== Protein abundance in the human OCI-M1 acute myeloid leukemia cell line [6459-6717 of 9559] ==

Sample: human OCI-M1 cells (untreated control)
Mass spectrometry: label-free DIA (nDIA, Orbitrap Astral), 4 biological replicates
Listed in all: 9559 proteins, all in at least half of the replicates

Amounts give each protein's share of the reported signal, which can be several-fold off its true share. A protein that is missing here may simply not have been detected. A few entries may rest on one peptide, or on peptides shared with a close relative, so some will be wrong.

symbol,accession,amount (ppm)
CASP2,P42575,8.7
PICK1,Q9NRD5,8.7
MTSS2,Q765P7,8.7
BACH1,O14867,8.7
CRYBG3,Q68DQ2,8.7
PLXNC1,O60486,8.7
PAXIP1,Q6ZW49,8.7
NFATC1,O95644,8.7
SUV39H1,O43463,8.7
PI4K2B,Q8TCG2,8.7
UBE3B,Q7Z3V4,8.7
LATS2,Q9NRM7,8.7
SAPCD2,Q86UD0,8.6
KCTD21,Q4G0X4,8.6
MED13,Q9UHV7,8.6
ZKSCAN8,Q15776,8.6
ARL14EP,Q8N8R7,8.6
GID4,Q8IVV7,8.6
SERPINE1,P05121,8.6
TBC1D25,Q3MII6,8.6
PPP3CC,P48454,8.6
RAP1GAP,P47736,8.6
ARSA,P15289,8.6
MUC1,P15941,8.6
ABHD6,Q9BV23,8.6
PHF20L1,A8MW92,8.6
AASS,Q9UDR5,8.6
ITGB2,P05107,8.6
BRMS1L,Q5PSV4,8.6
UGGT2,Q9NYU1,8.6
INAFM2,P0DMQ5,8.6
IQSEC2,Q5JU85,8.6
TYW3,Q6IPR3,8.6
DHDDS,Q86SQ9,8.6
POC1B,Q8TC44,8.6
TSPAN4,O14817,8.6
PATZ1,Q9HBE1,8.5
MSL3,Q8N5Y2,8.5
ATRIP,Q8WXE1,8.5
ZNF644,Q9H582,8.5
FARP2,O94887,8.5
SLC35E1,Q96K37,8.5
CCM2,Q9BSQ5,8.5
NOMO1,Q15155,8.5
ESRRA,P11474,8.5
MAFF,Q9ULX9,8.5
TNS2,Q63HR2,8.5
KIF18B,Q86Y91,8.5
ATG4C,Q96DT6,8.5
GALNT4,Q8N4A0,8.5
TACC2,O95359,8.5
TRPC4AP,Q8TEL6,8.5
RPS6KC1,Q96S38,8.5
AFTPH,Q6ULP2,8.4
FHIP1B,Q8N612,8.4
RRAGA,Q7L523,8.4
EXO1,Q9UQ84,8.4
WDR81,Q562E7,8.4
ING5,Q8WYH8,8.4
DTL,Q9NZJ0,8.4
DNAL1,Q4LDG9,8.4
SSH3,Q8TE77,8.4
MINDY1,Q8N5J2,8.4
ZFYVE9,O95405,8.4
PGPEP1,Q9NXJ5,8.4
SRGN,P10124,8.4
ZNF92,Q03936,8.4
NFIX,Q14938,8.4
EPN3,Q9H201,8.4
PAM,P19021,8.4
ROBO1,Q9Y6N7,8.4
INPP4A,Q96PE3,8.4
ABCC5,O15440,8.4
MNT,Q99583,8.4
NUDT8,Q8WV74,8.4
KCNN4,O15554,8.4
JMJD4,Q9H9V9,8.4
PTGS2,P35354,8.3
CCNYL1,Q8N7R7,8.3
ZNF185,O15231,8.3
LIAS,O43766,8.3
FAM117B,Q6P1L5,8.3
EXTL3,O43909,8.3
KLHL18,O94889,8.3
EFCAB14,O75071,8.3
CASTOR2,A6NHX0,8.3
EXOC3L2,Q2M3D2,8.3
ITPKC,Q96DU7,8.3
DYRK2,Q92630,8.3
C1QTNF6,Q9BXI9,8.3
C2CD2L,O14523,8.3
RNPC3,Q96LT9,8.3
SMPD1,P17405,8.3
SEMA3C,Q99985,8.3
HUS1,O60921,8.3
DNAH7,Q8WXX0,8.3
CTDSP1,Q9GZU7,8.3
PAAT,Q9H8K7,8.3
RBCK1,Q9BYM8,8.2
FBN1,P35555,8.2
CRYAB,P02511,8.2
SULT1A3/SULT1A4,P0DMM9,8.2
PHYH,O14832,8.2
RAPGEF1,Q13905,8.2
HHEX,Q03014,8.2
TRIM72,Q6ZMU5,8.2
DNAJB14,Q8TBM8,8.2
PSENEN,Q9NZ42,8.2
CEP76,Q8TAP6,8.2
NUBPL,Q8TB37,8.2
UBN1,Q9NPG3,8.2
PCNX3,Q9H6A9,8.2
ACP6,Q9NPH0,8.2
NDUFC1,O43677,8.2
TUBGCP5,Q96RT8,8.2
GNPTG,Q9UJJ9,8.2
IRS2,Q9Y4H2,8.2
GDPD1,Q8N9F7,8.2
ATP1B1,P05026,8.2
ARNT,P27540,8.2
BCDIN3D,Q7Z5W3,8.2
UIMC1,Q96RL1,8.2
WDR5B,Q86VZ2,8.1
TPCN1,Q9ULQ1,8.1
TMEM50A,O95807,8.1
TENT4B,Q8NDF8,8.1
SCRN2,Q96FV2,8.1
PRSS23,O95084,8.1
ALKBH3,Q96Q83,8.1
MFNG,O00587,8.1
CDK17,Q00537,8.1
PJA2,O43164,8.1
RBFA,Q8N0V3,8.1
STRADA,Q7RTN6,8.1
GNA12,Q03113,8.1
BTRC,Q9Y297,8.1
ZNF800,Q2TB10,8.1
C2orf76,Q3KRA6,8.1
IGSF8,Q969P0,8.1
PPP2CB,P62714,8.1
USP46,P62068,8
C6orf47,O95873,8
MED26,O95402,8
PXMP4,Q9Y6I8,8
EGFL7,Q9UHF1,8
ZNF316,A6NFI3,8
PIM1,P11309,8
SZT2,Q5T011,8
MCTP2,Q6DN12,8
ZDHHC7,Q9NXF8,8
RMI1,Q9H9A7,8
AP3M2,P53677,8
SORBS1,Q9BX66,8
NCOA3,Q9Y6Q9,8
GEN1,Q17RS7,8
COX18,Q8N8Q8,8
GPR108,Q9NPR9,8
MANEA,Q5SRI9,8
ZNF146,Q15072,8
DGKZ,Q13574,8
PEX13,Q92968,8
ARL6,Q9H0F7,8
SLC43A1,O75387,8
ARMC5,Q96C12,8
CEP41,Q9BYV8,8
LRRC42,Q9Y546,8
SPHK2,Q9NRA0,8
DNMT3B,Q9UBC3,8
NAGLU,P54802,8
ZNF101,Q8IZC7,7.9
MTRES1,Q9P0P8,7.9
KLHL22,Q53GT1,7.9
XYLB,O75191,7.9
TMEM120A,Q9BXJ8,7.9
HPS5,Q9UPZ3,7.9
KLHDC3,Q9BQ90,7.9
MUL1,Q969V5,7.9
LRRC20,Q8TCA0,7.9
MKNK1,Q9BUB5,7.9
RNLS,Q5VYX0,7.9
ANTXR2,P58335,7.9
ADCK5,Q3MIX3,7.9
SLC31A1,O15431,7.9
ATN1,P54259,7.9
RBM23,Q86U06,7.9
TEP1,Q99973,7.9
C19orf47,Q8N9M1,7.9
NEURL4,Q96JN8,7.9
GRAMD2B,Q96HH9,7.9
MPV17,P39210,7.9
WASF1,Q92558,7.9
PYROXD2,Q8N2H3,7.9
SMUG1,Q53HV7,7.9
NFX1,Q12986,7.9
ATRN,O75882,7.9
APH1A,Q96BI3,7.9
TVP23C,Q96ET8,7.9
TATDN3,Q17R31,7.9
ALKBH7,Q9BT30,7.9
NTAN1,Q96AB6,7.9
HMGN4,O00479,7.9
F8A1,P23610,7.9
SLC25A16,P16260,7.9
LIMD1,Q9UGP4,7.9
ARHGEF39,Q8N4T4,7.9
EDEM1,Q92611,7.9
SNRNP48,Q6IEG0,7.9
TUBAL3,A6NHL2,7.9
SLC9A7,Q96T83,7.9
ADCY6,O43306,7.8
AIG1,Q9NVV5,7.8
APEX2,Q9UBZ4,7.8
BTN3A3,O00478,7.8
ZFAND5,O76080,7.8
HEATR5A,Q86XA9,7.8
POLD4,Q9HCU8,7.8
BCOR,Q6W2J9,7.8
TRIM3,O75382,7.8
UGCG,Q16739,7.8
OBI1,Q5W0B1,7.8
BAP1,Q92560,7.8
SCAP,Q12770,7.8
SCAI,Q8N9R8,7.8
PYURF,Q96I23,7.8
RILPL2,Q969X0,7.8
DDO,Q99489,7.8
VAV1,P15498,7.8
METTL21A,Q8WXB1,7.8
MGAT4B,Q9UQ53,7.8
TTF1,Q15361,7.8
UBASH3B,Q8TF42,7.8
ATG4A,Q8WYN0,7.8
SNAP47,Q5SQN1,7.8
FBXO11,Q86XK2,7.8
IFT57,Q9NWB7,7.8
AMOTL1,Q8IY63,7.8
TUSC2,O75896,7.7
SP1,P08047,7.7
MYBL1,P10243,7.7
PAN2,Q504Q3,7.7
DENND1A,Q8TEH3,7.7
EPHB4,P54760,7.7
TAF1A,Q15573,7.7
BRCA1,P38398,7.7
EPC2,Q52LR7,7.7
CNNM2,Q9H8M5,7.7
EMB,Q6PCB8,7.7
DENND6A,Q8IWF6,7.7
RALGAPA2,Q2PPJ7,7.7
ZNF93,P35789,7.7
IQCB1,Q15051,7.7
TSR2,Q969E8,7.7
PAFAH2,Q99487,7.7
DTWD1,Q8N5C7,7.7
FBXO28,Q9NVF7,7.7
SLC4A2,P04920,7.7
PHAF1,Q9BSU1,7.7
ASNSD1,Q9NWL6,7.7
TRPM7,Q96QT4,7.7